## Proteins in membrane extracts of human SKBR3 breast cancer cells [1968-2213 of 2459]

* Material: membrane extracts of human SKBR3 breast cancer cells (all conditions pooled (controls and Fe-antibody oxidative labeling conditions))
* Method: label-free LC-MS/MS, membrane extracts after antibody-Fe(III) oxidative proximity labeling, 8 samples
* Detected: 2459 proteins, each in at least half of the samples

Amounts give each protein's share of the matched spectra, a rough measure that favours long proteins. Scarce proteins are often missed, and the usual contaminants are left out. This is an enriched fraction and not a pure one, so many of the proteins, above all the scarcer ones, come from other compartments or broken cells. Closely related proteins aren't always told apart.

* DNAJC16 DnaJ homolog subfamily C member 16; 59 ppm, found in 6 of 8, annotated in: endoplasmic reticulum
* HEXA Beta-hexosaminidase subunit alpha; 58 ppm, found in 7 of 8, annotated in: lysosome
* GPS1 COP9 signalosome complex subunit 1; 58 ppm, found in 6 of 8, annotated in: cytoplasm and nucleus
* RBM34 RNA-binding protein 34; 58 ppm, found in 6 of 8, annotated in: nucleus and nucleolus
* PNO1 RNA-binding protein PNO1; 58 ppm, found in 7 of 8, annotated in: nucleus and nucleolus
* TRIM56 E3 ubiquitin-protein ligase TRIM56; 58 ppm, found in 5 of 8, annotated in: cytoplasm
* ST6GAL1 Beta-galactoside alpha-2,6-sialyltransferase 1; 58 ppm, found in 5 of 8, annotated in: Golgi and secreted
* MLH1 DNA mismatch repair protein Mlh1; 58 ppm, found in 6 of 8, annotated in: nucleus and chromosome
* NELFA Negative elongation factor A; 58 ppm, found in 7 of 8, annotated in: nucleus
* CELF1 CUGBP Elav-like family member 1; 58 ppm, found in 5 of 8, annotated in: nucleus and cytoplasm
* SERP1 Stress-associated endoplasmic reticulum protein 1; 58 ppm, found in 7 of 8, annotated in: membrane and endoplasmic reticulum
* TRIL TLR4 interactor with leucine rich repeats; 58 ppm, found in 7 of 8, annotated in: membrane
* CSK/MATK Tyrosine-protein kinase CSK; 57 ppm, found in 7 of 8, annotated in: cytoplasm and cell membrane
* KDSR 3-ketodihydrosphingosine reductase; 57 ppm, found in 7 of 8, annotated in: endoplasmic reticulum
* TIMM8A Mitochondrial import inner membrane translocase subunit Tim8 A; 57 ppm, annotated in: mitochondrion
* KCNN4 Intermediate conductance calcium-activated potassium channel protein 4; 57 ppm, found in 7 of 8, annotated in: cell membrane and cell projection
* ARHGAP1 Rho GTPase-activating protein 1; 57 ppm, found in 5 of 8, annotated in: cytoplasm
* CLPX ATP-dependent clpX-like chaperone, mitochondrial; 57 ppm, found in 4 of 8, annotated in: mitochondrion
* RFT1 Man(5)GlcNAc(2)-PP-dolichol translocation protein RFT1; 57 ppm, found in 6 of 8, annotated in: endoplasmic reticulum
* AURKA Aurora kinase A; 57 ppm, found in 7 of 8, annotated in: cytoplasm and cytoskeleton
* CHD1L Chromodomain-helicase-DNA-binding protein 1-like; 57 ppm, found in 5 of 8, annotated in: nucleus and chromosome
* NCAPG2 Condensin-2 complex subunit G2; 57 ppm, found in 4 of 8, annotated in: nucleus
* NOP53 Ribosome biogenesis protein NOP53; 56 ppm, found in 5 of 8, annotated in: nucleus and nucleolus
* TMEM201 Transmembrane protein 201; 56 ppm, found in 7 of 8, annotated in: nucleus and cytoplasm
* ANK3 Ankyrin-3; 56 ppm, found in 4 of 8, annotated in: cytoplasm and cytoskeleton
* ADCY6 Adenylate cyclase type 6; 56 ppm, found in 5 of 8, annotated in: cell membrane and cell projection
* MYO5B Unconventional myosin-Vb; 56 ppm, found in 6 of 8, annotated in: cytoplasm
* ENDOD1 Endonuclease domain-containing 1 protein; 56 ppm, found in 6 of 8, annotated in: secreted
* RABAC1 Prenylated Rab acceptor protein 1; 56 ppm, found in 6 of 8, annotated in: cell membrane and cytoplasm
* SH3GLB2 Endophilin-B2; 56 ppm, found in 6 of 8, annotated in: cytoplasm
* DHX36 ATP-dependent DNA/RNA helicase DHX36; 56 ppm, found in 5 of 8, annotated in: nucleus and cytoplasm
* SLC1A4 Neutral amino acid transporter A; 56 ppm, found in 7 of 8, annotated in: membrane and melanosome
* S100A11 Protein S100-A11; 55 ppm, found in 5 of 8, annotated in: cytoplasm and nucleus
* DNTTIP2 Deoxynucleotidyltransferase terminal-interacting protein 2; 55 ppm, annotated in: nucleus and nucleolus
* RBM15 RNA-binding protein 15; 55 ppm, found in 5 of 8, annotated in: nucleus and nucleoplasm
* MGRN1 E3 ubiquitin-protein ligase MGRN1; 55 ppm, found in 6 of 8, annotated in: early endosome and cytoplasm
* MICU1 Calcium uptake protein 1, mitochondrial; 55 ppm, found in 5 of 8, annotated in: mitochondrion
* RAB11B Ras-related protein Rab-11B; 55 ppm, found in 7 of 8, annotated in: recycling endosome membrane and cytoplasmic vesicle
* EBPL Emopamil-binding protein-like; 55 ppm, found in 5 of 8, annotated in: endoplasmic reticulum
* TSPAN31 Tetraspanin-31; 55 ppm, found in 7 of 8, annotated in: membrane
* NUP107 Nuclear pore complex protein Nup107; 55 ppm, found in 6 of 8, annotated in: nucleus and nuclear pore complex
* DERL2 Derlin-2; 55 ppm, annotated in: endoplasmic reticulum
* ATR Serine/threonine-protein kinase ATR; 54 ppm, found in 4 of 8, annotated in: nucleus and chromosome
* SPOUT1 28S rRNA (uridine-N(3))-methyltransferase; 54 ppm, found in 6 of 8, annotated in: cytoplasm and cytoskeleton
* MRPL53 Large ribosomal subunit protein mL53; 54 ppm, found in 7 of 8, annotated in: mitochondrion
* SARS1 Serine--tRNA ligase, cytoplasmic; 54 ppm, found in 4 of 8, annotated in: cytoplasm and nucleus
* PROM2 Prominin-2; 54 ppm, found in 5 of 8, annotated in: apical cell membrane and basolateral cell membrane
* PTPRA Receptor-type tyrosine-protein phosphatase alpha; 54 ppm, found in 7 of 8, annotated in: cell membrane and cell junction
* HELZ Probable helicase with zinc finger domain; 54 ppm, found in 5 of 8, annotated in: nucleus
* GMPS GMP synthase [glutamine-hydrolyzing]; 54 ppm, found in 5 of 8, annotated in: cytoplasm and cytosol
* DEGS1 Sphingolipid delta(4)-desaturase DES1; 54 ppm, found in 5 of 8, annotated in: mitochondrion and endoplasmic reticulum
* NSUN2 RNA cytosine C(5)-methyltransferase NSUN2; 54 ppm, found in 5 of 8, annotated in: nucleus and nucleolus
* EXOSC3 Exosome complex component RRP40; 54 ppm, found in 6 of 8, annotated in: cytoplasm and nucleus
* PRPF40A Pre-mRNA-processing factor 40 homolog A; 54 ppm, found in 5 of 8, annotated in: nucleus
* ATP1A4 Sodium/potassium-transporting ATPase subunit alpha-4; 53 ppm, found in 7 of 8, annotated in: cell membrane
* UTP3 Something about silencing protein 10; 53 ppm, found in 6 of 8, annotated in: nucleus and nucleolus
* DDX55 ATP-dependent RNA helicase DDX55; 53 ppm, found in 6 of 8, annotated in: nucleus and nucleoplasm
* SDR39U1 Epimerase family protein SDR39U1; 53 ppm, found in 7 of 8
* POLR2H DNA-directed RNA polymerases I, II, and III subunit RPABC3; 53 ppm, found in 7 of 8, annotated in: nucleus and nucleolus
* UQCC2 Ubiquinol-cytochrome c reductase complex assembly factor 2; 53 ppm, found in 7 of 8, annotated in: mitochondrion
* PLCD3 1-phosphatidylinositol 4,5-bisphosphate phosphodiesterase delta-3; 53 ppm, found in 6 of 8, annotated in: membrane and cytoplasm
* MRE11 Double-strand break repair protein MRE11; 53 ppm, found in 5 of 8, annotated in: nucleus and chromosome
* DPY30 Protein dpy-30 homolog; 53 ppm, found in 7 of 8, annotated in: nucleus and Golgi
* CSNK2A1/CSNK2A3 Casein kinase II subunit alpha; 53 ppm, annotated in: nucleus
* GOLGB1 Golgin subfamily B member 1; 53 ppm, found in 4 of 8, annotated in: Golgi
* SLC19A1 Reduced folate transporter; 53 ppm, annotated in: cell membrane and apical cell membrane
* SF1 Splicing factor 1; 52 ppm, found in 6 of 8, annotated in: nucleus
* PSMD8 26S proteasome non-ATPase regulatory subunit 8; 52 ppm, found in 5 of 8
* YIPF4 Protein YIPF4; 52 ppm, found in 6 of 8, annotated in: Golgi
* NHSL3 NHS-like protein 3; 52 ppm, found in 4 of 8
* FECH Ferrochelatase, mitochondrial; 52 ppm, found in 6 of 8, annotated in: mitochondrion
* SLC39A11 Zinc transporter ZIP11; 52 ppm, found in 7 of 8, annotated in: cell membrane and nucleus
* NIPBL Nipped-B-like protein; 52 ppm, found in 6 of 8, annotated in: nucleus and chromosome
* EIF1 Eukaryotic translation initiation factor 1; 52 ppm, annotated in: cytoplasm
* BCL2L13 Bcl-2-like protein 13; 51 ppm, found in 6 of 8, annotated in: mitochondrion and nucleus
* ZNF687 Zinc finger protein 687; 51 ppm, found in 5 of 8, annotated in: cytoplasm and nucleus
* BAIAP2L1 BAR/IMD domain-containing adapter protein 2-like 1; 51 ppm, found in 5 of 8, annotated in: cytoplasm and cytoskeleton
* ATRAID All-trans retinoic acid-induced differentiation factor; 51 ppm, found in 6 of 8, annotated in: nucleus and cell membrane
* REEP6 Receptor expression-enhancing protein 6; 51 ppm, found in 7 of 8, annotated in: endoplasmic reticulum and cytoplasmic vesicle
* INPP5A Inositol polyphosphate-5-phosphatase A; 51 ppm, found in 7 of 8, annotated in: cell membrane and cell projection
* PGAP3 GPI-specific phospholipase A2-like PGAP3; 51 ppm, found in 5 of 8, annotated in: Golgi
* AGR2 Anterior gradient protein 2 homolog; 50 ppm, found in 7 of 8, annotated in: secreted and endoplasmic reticulum
* B4GALT3 Beta-1,4-galactosyltransferase 3; 50 ppm, found in 7 of 8, annotated in: Golgi
* GNPNAT1 Glucosamine 6-phosphate N-acetyltransferase; 50 ppm, found in 7 of 8, annotated in: Golgi and endosome membrane
* STRBP Spermatid perinuclear RNA-binding protein; 50 ppm, found in 5 of 8, annotated in: cytoplasm
* THOC6 THO complex subunit 6; 50 ppm, found in 5 of 8, annotated in: nucleus
* DNAJC8 DnaJ homolog subfamily C member 8; 50 ppm, found in 4 of 8, annotated in: nucleus
* ITGB6 Integrin beta-6; 50 ppm, found in 7 of 8, annotated in: cell membrane and cell junction
* PLP2 Proteolipid protein 2; 50 ppm, annotated in: membrane
* GPAT4 Glycerol-3-phosphate acyltransferase 4; 50 ppm, found in 6 of 8, annotated in: endoplasmic reticulum
* DAB2IP Disabled homolog 2-interacting protein; 50 ppm, found in 5 of 8, annotated in: cytoplasm and cell membrane
* XPO5 Exportin-5; 50 ppm, found in 4 of 8, annotated in: nucleus and cytoplasm
* RPL36AL Ribosomal protein eL42-like; 50 ppm, found in 7 of 8, annotated in: cytoplasm
* WFS1 Wolframin; 50 ppm, found in 4 of 8, annotated in: endoplasmic reticulum and cytoplasmic vesicle
* PAICS Bifunctional phosphoribosylaminoimidazole carboxylase/phosphoribosylaminoimidazole succinocarboxamide synthetase; 50 ppm, found in 4 of 8
* TMEM230 Transmembrane protein 230; 49 ppm, annotated in: membrane and Golgi
* GTF3C1 General transcription factor 3C polypeptide 1; 49 ppm, found in 4 of 8, annotated in: nucleus
* CDK9 Cyclin-dependent kinase 9; 49 ppm, found in 7 of 8, annotated in: nucleus and cytoplasm
* HTRA2 Serine protease HTRA2, mitochondrial; 49 ppm, found in 7 of 8, annotated in: mitochondrion and endoplasmic reticulum
* GPR39 G-protein coupled receptor 39; 49 ppm, annotated in: cell membrane
* ARHGAP17 Rho GTPase-activating protein 17; 49 ppm, found in 5 of 8, annotated in: membrane and cytoplasm
* NUP62 Nuclear pore glycoprotein p62; 49 ppm, found in 7 of 8, annotated in: nucleus and nuclear pore complex
* REEP3 Receptor expression-enhancing protein 3; 49 ppm, found in 5 of 8, annotated in: endoplasmic reticulum
* PRDX3 Thioredoxin-dependent peroxide reductase, mitochondrial; 49 ppm, found in 4 of 8, annotated in: mitochondrion and cytoplasm
* CRIP2 Cysteine-rich protein 2; 49 ppm, found in 7 of 8
* SLC22A5 Organic cation/carnitine transporter 2; 49 ppm, found in 5 of 8, annotated in: cell membrane and apical cell membrane
* NIP7 60S ribosome subunit biogenesis protein NIP7 homolog; 48 ppm, found in 7 of 8, annotated in: nucleus and nucleolus
* POLR1B DNA-directed RNA polymerase I subunit RPA2; 48 ppm, found in 5 of 8, annotated in: nucleus and nucleolus
* UNC45A Protein unc-45 homolog A; 48 ppm, found in 6 of 8, annotated in: cytoplasm and perinuclear region
* MCM7 DNA replication licensing factor MCM7; 48 ppm, found in 5 of 8, annotated in: nucleus and chromosome
* ACER3 Alkaline ceramidase 3; 48 ppm, found in 6 of 8, annotated in: endoplasmic reticulum and Golgi
* ZDHHC3 Palmitoyltransferase ZDHHC3; 48 ppm, found in 7 of 8, annotated in: Golgi
* MANBAL Protein MANBAL; 48 ppm, found in 6 of 8, annotated in: membrane
* KIF2A Kinesin-like protein KIF2A; 48 ppm, found in 6 of 8, annotated in: cytoplasm and cytoskeleton
* UFM1 Ubiquitin-fold modifier 1; 48 ppm, found in 6 of 8, annotated in: nucleus and cytoplasm
* SMDT1 Essential MCU regulator, mitochondrial; 47 ppm, found in 5 of 8, annotated in: mitochondrion
* SNRPE Small nuclear ribonucleoprotein E; 47 ppm, found in 7 of 8, annotated in: cytoplasm and cytosol
* HTATIP2 Protein HTATIP2; 47 ppm, found in 5 of 8, annotated in: cytoplasm
* INA Alpha-internexin; 47 ppm, found in 5 of 8
* GLT8D1 Glycosyltransferase 8 domain-containing protein 1; 47 ppm, annotated in: membrane
* DDX31 ATP-dependent DNA helicase DDX31; 47 ppm, found in 5 of 8, annotated in: nucleus and nucleolus
* ACTR1B Beta-centractin; 47 ppm, found in 5 of 8, annotated in: cytoplasm and cytoskeleton
* SURF6 Surfeit locus protein 6; 47 ppm, found in 6 of 8, annotated in: nucleus and nucleoplasm
* KPNA6 Importin subunit alpha-7; 46 ppm, found in 6 of 8
* NINJ1 Ninjurin-1; 46 ppm, found in 7 of 8, annotated in: cell membrane and synaptic cell membrane
* KPNA4 Importin subunit alpha-3; 46 ppm, found in 5 of 8, annotated in: cytoplasm and nucleus
* SLC9A1 Sodium/hydrogen exchanger 1; 46 ppm, found in 4 of 8, annotated in: cell membrane and basolateral cell membrane
* PCNA Proliferating cell nuclear antigen; 46 ppm, found in 5 of 8, annotated in: nucleus
* CNNM3 Metal transporter CNNM3; 46 ppm, found in 6 of 8, annotated in: cell membrane
* OAS3 2'-5'-oligoadenylate synthase 3; 46 ppm, found in 4 of 8, annotated in: cytoplasm and nucleus
* SELENOT Thioredoxin reductase-like selenoprotein T; 46 ppm, found in 6 of 8, annotated in: endoplasmic reticulum
* APLP2 Amyloid beta precursor like protein 2; 46 ppm, found in 7 of 8, annotated in: cell membrane and nucleus
* AP1G2 AP-1 complex subunit gamma-like 2; 46 ppm, found in 6 of 8, annotated in: Golgi and cytoplasmic vesicle membrane
* UGT8 2-hydroxyacylsphingosine 1-beta-galactosyltransferase; 46 ppm, found in 7 of 8, annotated in: membrane and endoplasmic reticulum
* SNAP29 Synaptosomal-associated protein 29; 46 ppm, found in 5 of 8, annotated in: cytoplasm and Golgi
* MALRD1 MAM and LDL-receptor class A domain-containing protein 1; 46 ppm, found in 5 of 8, annotated in: cytoplasmic vesicle membrane
* YWHAH 14-3-3 protein eta; 46 ppm, found in 7 of 8
* LITAF Lipopolysaccharide-induced tumor necrosis factor-alpha factor; 46 ppm, found in 7 of 8, annotated in: cytoplasm and nucleus
* LARGE2 Xylosyl- and glucuronyltransferase LARGE2; 45 ppm, found in 5 of 8, annotated in: Golgi
* AGRN Agrin; 45 ppm, found in 4 of 8, annotated in: secreted and extracellular space
* TELO2 Telomere length regulation protein TEL2 homolog; 45 ppm, found in 6 of 8, annotated in: cytoplasm and membrane
* UQCR11 Cytochrome b-c1 complex subunit 10; 45 ppm, found in 7 of 8, annotated in: mitochondrion
* MPP7 MAGUK p55 subfamily member 7; 45 ppm, found in 6 of 8, annotated in: membrane and lateral cell membrane
* CREB3L4 Cyclic AMP-responsive element-binding protein 3-like protein 4; 45 ppm, found in 5 of 8, annotated in: endoplasmic reticulum and Golgi
* SMIM1 Small integral membrane protein 1; 45 ppm, found in 7 of 8, annotated in: cell membrane
* DDB1 DNA damage-binding protein 1; 45 ppm, found in 4 of 8, annotated in: cytoplasm and nucleus
* NT5C2 Cytosolic purine 5'-nucleotidase; 45 ppm, found in 4 of 8, annotated in: cytoplasm and cytosol
* PSMB4 Proteasome subunit beta type-4; 45 ppm, found in 4 of 8, annotated in: cytoplasm and nucleus
* SMIM12 Small integral membrane protein 12; 45 ppm, found in 7 of 8, annotated in: membrane
* LARP4B La-related protein 4B; 45 ppm, found in 5 of 8, annotated in: cytoplasm and cytosol
* PBRM1 Protein polybromo-1; 44 ppm, found in 6 of 8, annotated in: nucleus
* PTTG1IP Pituitary tumor-transforming gene 1 protein-interacting protein; 44 ppm, found in 5 of 8, annotated in: membrane and cytoplasm
* MTA3 Metastasis-associated protein MTA3; 44 ppm, found in 4 of 8, annotated in: nucleus and cytoplasm
* AMFR E3 ubiquitin-protein ligase AMFR; 44 ppm, annotated in: endoplasmic reticulum
* CDK5RAP3 CDK5 regulatory subunit-associated protein 3; 44 ppm, found in 7 of 8, annotated in: endoplasmic reticulum and cytoplasm
* CSTF1 Cleavage stimulation factor subunit 1; 44 ppm, found in 5 of 8, annotated in: nucleus
* TMEM106B Transmembrane protein 106B; 44 ppm, found in 7 of 8, annotated in: late endosome membrane and lysosome
* PTDSS1 Phosphatidylserine synthase 1; 44 ppm, found in 4 of 8, annotated in: endoplasmic reticulum
* GNG10 Guanine nucleotide-binding protein G(I)/G(S)/G(O) subunit gamma-10; 43 ppm, found in 7 of 8, annotated in: cell membrane
* NDUFAF4 NADH dehydrogenase [ubiquinone] 1 alpha subcomplex assembly factor 4; 43 ppm, annotated in: mitochondrion and membrane
* TCIRG1 V-type proton ATPase 116 kDa subunit a 3; 43 ppm, found in 7 of 8, annotated in: membrane
* SIGMAR1 Sigma non-opioid intracellular receptor 1; 43 ppm, found in 6 of 8, annotated in: nucleus and cytoplasmic vesicle
* TIMM22 Mitochondrial import inner membrane translocase subunit Tim22; 43 ppm, annotated in: mitochondrion
* TIAL1 Nucleolysin TIAR; 43 ppm, found in 6 of 8, annotated in: nucleus and cytoplasm
* RNGTT mRNA-capping enzyme; 43 ppm, found in 6 of 8, annotated in: nucleus
* PRPF31 U4/U6 small nuclear ribonucleoprotein Prp31; 42 ppm, found in 7 of 8, annotated in: nucleus and cajal body
* APOL2 Apolipoprotein L2; 42 ppm, found in 6 of 8, annotated in: cytoplasm
* TMEM135 Transmembrane protein 135; 42 ppm, found in 6 of 8, annotated in: mitochondrion and peroxisome
* MRPS14 Small ribosomal subunit protein uS14m; 42 ppm, annotated in: mitochondrion
* B4GALT5 Beta-1,4-galactosyltransferase 5; 42 ppm, found in 6 of 8, annotated in: Golgi
* COPS2 COP9 signalosome complex subunit 2; 42 ppm, found in 6 of 8, annotated in: cytoplasm and nucleus
* COX20 Cytochrome c oxidase assembly protein COX20, mitochondrial; 42 ppm, found in 5 of 8, annotated in: mitochondrion
* EEF1E1 Eukaryotic translation elongation factor 1 epsilon-1; 42 ppm, found in 6 of 8, annotated in: cytoplasm and cytosol
* EMC6 ER membrane protein complex subunit 6; 42 ppm, found in 6 of 8, annotated in: endoplasmic reticulum
* ERAL1 GTPase Era, mitochondrial; 42 ppm, found in 6 of 8, annotated in: mitochondrion
* ERLEC1 Endoplasmic reticulum lectin 1; 42 ppm, found in 6 of 8, annotated in: endoplasmic reticulum
* SCAMP4 Secretory carrier-associated membrane protein 4; 42 ppm, found in 5 of 8, annotated in: membrane
* RHOC Rho-related GTP-binding protein RhoC; 41 ppm, found in 6 of 8, annotated in: cell membrane and cleavage furrow
* EXOC6B Exocyst complex component 6B; 41 ppm, found in 6 of 8
* PRPF3 U4/U6 small nuclear ribonucleoprotein Prp3; 41 ppm, found in 4 of 8, annotated in: nucleus
* OSTC Oligosaccharyltransferase complex subunit OSTC; 41 ppm, annotated in: endoplasmic reticulum and membrane
* TMC6 Transmembrane channel-like protein 6; 41 ppm, found in 4 of 8, annotated in: endoplasmic reticulum and Golgi
* CNOT10 CCR4-NOT transcription complex subunit 10; 41 ppm, found in 4 of 8, annotated in: cytoplasm and nucleus
* DNASE1L1 Deoxyribonuclease-1-like 1; 41 ppm, found in 7 of 8, annotated in: endoplasmic reticulum
* SPRY4 Protein sprouty homolog 4; 41 ppm, found in 5 of 8, annotated in: cytoplasm and cell projection
* MIF Macrophage migration inhibitory factor; 41 ppm, found in 5 of 8, annotated in: secreted and cytoplasm
* ORMDL2 ORM1-like protein 2; 41 ppm, found in 5 of 8, annotated in: endoplasmic reticulum
* SPPL2A Signal peptide peptidase-like 2A; 41 ppm, found in 7 of 8, annotated in: late endosome membrane and lysosome
* MRPL48 Large ribosomal subunit protein mL48; 41 ppm, found in 5 of 8, annotated in: mitochondrion
* ALG2 Alpha-1,3/1,6-mannosyltransferase ALG2; 41 ppm, found in 5 of 8, annotated in: endoplasmic reticulum
* CDC42BPG Serine/threonine-protein kinase MRCK gamma; 41 ppm, found in 5 of 8, annotated in: cytoplasm
* ARFRP1 ADP-ribosylation factor-related protein 1; 41 ppm, found in 5 of 8, annotated in: Golgi
* RAB4A Ras-related protein Rab-4A; 41 ppm, found in 5 of 8, annotated in: membrane and cytoplasm
* GBA1 Lysosomal acid glucosylceramidase; 41 ppm, found in 4 of 8, annotated in: lysosome
* BSCL2 Seipin; 41 ppm, found in 5 of 8, annotated in: endoplasmic reticulum and lipid droplet
* PLSCR3 Phospholipid scramblase 3; 41 ppm, found in 6 of 8, annotated in: mitochondrion and nucleus
* MAP2K7 Dual specificity mitogen-activated protein kinase kinase 7; 41 ppm, found in 4 of 8, annotated in: nucleus and cytoplasm
* RAP2B Ras-related protein Rap-2b; 41 ppm, found in 4 of 8, annotated in: recycling endosome membrane
* TRIM33 E3 ubiquitin-protein ligase TRIM33; 41 ppm, found in 5 of 8, annotated in: nucleus
* ABHD3 Phospholipase ABHD3; 41 ppm, found in 5 of 8, annotated in: membrane
* SERINC3 Serine incorporator 3; 41 ppm, found in 5 of 8, annotated in: cell membrane and Golgi
* SUGP2 SURP and G-patch domain-containing protein 2; 41 ppm, found in 5 of 8, annotated in: nucleus
* PABPN1 Polyadenylate-binding protein 2; 40 ppm, found in 7 of 8, annotated in: nucleus and cytoplasm
* FKBP4 Peptidyl-prolyl cis-trans isomerase FKBP4; 40 ppm, found in 5 of 8, annotated in: cytoplasm and cytosol
* PPM1L Protein phosphatase 1L; 40 ppm, found in 5 of 8, annotated in: membrane
* CDC42BPA Serine/threonine-protein kinase MRCK alpha; 40 ppm, found in 4 of 8, annotated in: cytoplasm and cell projection
* NUMB Protein numb homolog; 40 ppm, found in 4 of 8, annotated in: cell membrane and endosome membrane
* GTPBP10 GTP-binding protein 10; 40 ppm, found in 5 of 8, annotated in: nucleus and nucleolus
* IFI30 Gamma-interferon-inducible lysosomal thiol reductase; 40 ppm, found in 6 of 8, annotated in: secreted and lysosome
* TMEM179B Transmembrane protein 179B; 40 ppm, found in 6 of 8, annotated in: membrane
* CD63 CD63 antigen; 40 ppm, annotated in: cell membrane and lysosome
* RETREG3 Reticulophagy regulator 3; 40 ppm, found in 7 of 8, annotated in: endoplasmic reticulum
* NHERF2 Na(+)/H(+) exchange regulatory cofactor NHE-RF2; 40 ppm, found in 6 of 8, annotated in: endomembrane system and nucleus
* KDM1A Lysine-specific histone demethylase 1A; 39 ppm, found in 4 of 8, annotated in: nucleus and chromosome
* CHST14 Carbohydrate sulfotransferase 14; 39 ppm, found in 4 of 8, annotated in: Golgi
* TMEM14B Transmembrane protein 14B; 39 ppm, found in 6 of 8, annotated in: membrane
* NDUFC1 NADH dehydrogenase [ubiquinone] 1 subunit C1, mitochondrial; 39 ppm, found in 5 of 8, annotated in: mitochondrion
* MRPL13 Large ribosomal subunit protein uL13m; 39 ppm, found in 7 of 8, annotated in: mitochondrion
* DNAJC9 DnaJ homolog subfamily C member 9; 39 ppm, found in 6 of 8, annotated in: nucleus and cytoplasm
* GALNT1 Polypeptide N-acetylgalactosaminyltransferase 1; 39 ppm, found in 4 of 8, annotated in: Golgi and secreted
* CHAMP1 Chromosome alignment-maintaining phosphoprotein 1; 39 ppm, found in 4 of 8, annotated in: nucleus and chromosome
* PDLIM5 PDZ and LIM domain protein 5; 39 ppm, found in 5 of 8, annotated in: postsynaptic density and presynapse
* CRLS1 Cardiolipin synthase (CMP-forming); 39 ppm, found in 6 of 8, annotated in: mitochondrion
* MRPL34 Large ribosomal subunit protein bL34m; 39 ppm, found in 6 of 8, annotated in: mitochondrion
* SELENOF Selenoprotein F; 39 ppm, found in 6 of 8, annotated in: endoplasmic reticulum
* TIMMDC1 Complex I assembly factor TIMMDC1, mitochondrial; 39 ppm, found in 4 of 8, annotated in: mitochondrion
* KARS1 Lysine--tRNA ligase; 38 ppm, found in 4 of 8, annotated in: cytoplasm and cytosol
* RTRAF RNA transcription, translation and transport factor protein; 38 ppm, found in 6 of 8, annotated in: nucleus and cytoplasm
* EIF4G3 Eukaryotic translation initiation factor 4 gamma 3; 38 ppm, found in 5 of 8
* VKORC1 Vitamin K epoxide reductase complex subunit 1; 38 ppm, annotated in: endoplasmic reticulum
* VANGL1 Vang-like protein 1; 38 ppm, found in 6 of 8, annotated in: cell membrane
* MCOLN1 Mucolipin-1; 38 ppm, found in 6 of 8, annotated in: late endosome membrane and lysosome
* TMEM147 BOS complex subunit TMEM147; 38 ppm, found in 6 of 8, annotated in: endoplasmic reticulum and nucleus
* GSTM3 Glutathione S-transferase Mu 3; 38 ppm, found in 6 of 8, annotated in: cytoplasm
* GRSF1 G-rich sequence factor 1; 38 ppm, found in 5 of 8, annotated in: mitochondrion and cytoplasm
* MRPL14 Large ribosomal subunit protein uL14m; 38 ppm, found in 6 of 8, annotated in: mitochondrion
* ALG12 Dol-P-Man:Man(7)GlcNAc(2)-PP-Dol alpha-1,6-mannosyltransferase; 38 ppm, found in 5 of 8, annotated in: endoplasmic reticulum
* VPS16 Vacuolar protein sorting-associated protein 16 homolog; 38 ppm, found in 5 of 8, annotated in: late endosome membrane and lysosome
* EXOSC4 Exosome complex component RRP41; 38 ppm, found in 6 of 8, annotated in: cytoplasm and nucleus
* LYPLA2 Acyl-protein thioesterase 2; 38 ppm, found in 5 of 8, annotated in: cytoplasm
* DOCK1 Dedicator of cytokinesis protein 1; 37 ppm, found in 4 of 8, annotated in: cytoplasm and membrane
* BAD Bcl2-associated agonist of cell death; 37 ppm, found in 7 of 8, annotated in: mitochondrion and cytoplasm
* MRPS31 Small ribosomal subunit protein mS31; 37 ppm, found in 4 of 8, annotated in: mitochondrion
* SAFB2 Scaffold attachment factor B2; 37 ppm, found in 4 of 8, annotated in: cytoplasm and nucleus
* ABHD11 sn-1-specific diacylglycerol lipase ABHD11; 37 ppm, found in 5 of 8, annotated in: mitochondrion
* LRRC57 Leucine-rich repeat-containing protein 57; 37 ppm, found in 6 of 8, annotated in: membrane